Title: Pole-localizer protein TmaR (tmaR), Escherichia coli

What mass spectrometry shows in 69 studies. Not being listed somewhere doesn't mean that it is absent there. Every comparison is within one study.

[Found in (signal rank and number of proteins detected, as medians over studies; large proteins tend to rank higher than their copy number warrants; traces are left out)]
• cultured cells (Escherichia coli with Escherichia phage hildybeyeler)	#280 of 2400 (1 study)
• cultured cells (Escherichia coli with Piromyces finnis)	#310 of 1600 (1 study)
• cultured cells	#340 of 1700 (54 studies, middle half 240 to 450)
• cultured cells (Escherichia coli with Escherichia virus T7)	#510 of 2700 (1 study)
• adhered cells	#450 of 1000 (1 study)
• cultured cells (Escherichia coli with Eggerthella lenta)	#510 of 1300 (1 study)
• biofilm	#880 of 2100 (2 studies, 860 to 900)
• SNU-C5 cells (Homo sapiens with Escherichia coli)	#5500 of 9100 (1 study)

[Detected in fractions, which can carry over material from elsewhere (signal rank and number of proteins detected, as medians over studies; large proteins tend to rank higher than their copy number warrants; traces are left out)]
• cultured cells, membrane vesicles, gradient fraction 6	#92 of 2000 (1 study)
• cultured cells, membrane vesicles, gradient fraction 5	#100 of 2000 (1 study)
• cultured cells, soluble fraction	#110 of 2100 (1 study)
• cultured cells, soluble high molecular weight fraction	#110 of 1800 (1 study)
• cultured cells, biomineralized gold nanoparticles	#39 of 230 (1 study)
• cultured cells, membranes	#130 of 2000 (1 study)
• cultured cells, membrane vesicles, gradient fraction 7	#130 of 2000 (1 study)
• cultured cells, protein aggregates	#150 of 2400 (1 study)
• cultured cells, membrane vesicles, gradient fraction 11	#140 of 1900 (1 study)
• cultured cells, 50S ribosomal subunits	#79 of 560 (1 study)
• cultured cells, membrane vesicles, gradient fraction 4	#160 of 2000 (1 study)
• cultured cells, membrane vesicles	#150 of 1500 (1 study)
• cultured cells, membrane vesicles, gradient fraction 8	#170 of 2000 (1 study)
• cultured cells, extracellular vesicles	#110 of 750 (1 study)
• cultured cells, membrane vesicles, gradient fraction 3	#180 of 1600 (1 study)
• cultured cells, insoluble fraction	#220 of 2100 (1 study)
• cultured cells, 20S particles	#260 of 1100 (1 study)
• cultured cells, 30S ribosomal particles	#260 of 1000 (1 study)

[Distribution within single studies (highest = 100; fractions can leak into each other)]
• fractions of cultured cells: Tris/SDS-soluble fraction 100, Tris/Triton X-100-soluble fraction 25

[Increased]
• pta mutant vs wild type, in Escherichia coli cells: 1.6× (n=3)
• 90 min outgrowth vs stationary phase (0 min), in Escherichia coli K-12 cells growing in LB: 1.7× (n=2)
• EPEC-0 infection (2 h) vs uninfected, in human SNU-C5 colorectal cancer cells: 18× (n=2)
• EPEC-1 infection (2 h) vs uninfected, in human SNU-C5 colorectal cancer cells: 90× (n=2)
• EPEC-2 infection (2 h) vs uninfected, in human SNU-C5 colorectal cancer cells: 81× (n=2)
• EPEC-1 TirAA infection (2 h) vs uninfected, in human SNU-C5 colorectal cancer cells: 120× (n=2)

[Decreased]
• human serum vs RPMI medium, 2 h, in Escherichia coli clinical strain MS14387 cells: 1.6× (n=6)
• aerobic vs anaerobic growth, wild type, in uropathogenic Escherichia coli CFT073 cells grown in MOPS glucose minimal medium: 2.1× (n=3)
• aerobic vs anaerobic growth, wild type, in Escherichia coli K-12 MG1655 cells grown in MOPS glucose minimal medium: 2.3× (n=3)
• reduced CM-AMP1 (sub-lethal) vs untreated, in Escherichia coli K-12 cultures: 1.5× (n=5)
• mnmA deletion vs wild type, in Escherichia coli BW25113 cells grown anaerobically in LB with nitrate: 1.5× (n=3)
• Resc4 expression vs natural metC expression, in soluble fraction of E. coli delta metC cells grown in minimal medium to stationary phase: 3.2× (n=3)

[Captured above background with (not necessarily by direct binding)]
• RpoB-SPA pull-down vs untagged K12 mock pull-down, in anti-FLAG pull-downs from Escherichia coli K12 lysate with TEV elution: 3× (n=3, technical repeats)
• DXPS-ABP 1 adduct pull-down vs biotin control, in pull-downs from Escherichia coli MG1655 lysate with immobilized DXPS-ABP 1 adducts: 2.6× (n=3, technical repeats)

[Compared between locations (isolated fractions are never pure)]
• outer membrane vesicles vs parent whole bacteria, in Escherichia coli cultured cells: 6.8× higher (n=3)